== Glycine max LOC100783691 (anthranilate synthase) ==

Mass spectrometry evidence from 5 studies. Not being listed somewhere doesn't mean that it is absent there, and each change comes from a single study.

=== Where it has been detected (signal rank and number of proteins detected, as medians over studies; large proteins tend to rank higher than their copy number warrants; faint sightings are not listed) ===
leaf  #1100 of 7200 (1 study)
root  #1600 of 5500 (1 study)
seed  #1700 of 3500 (1 study)
alternative protein food  #2000 of 4300 (1 study)
radicle  #1900 of 3100 (1 study)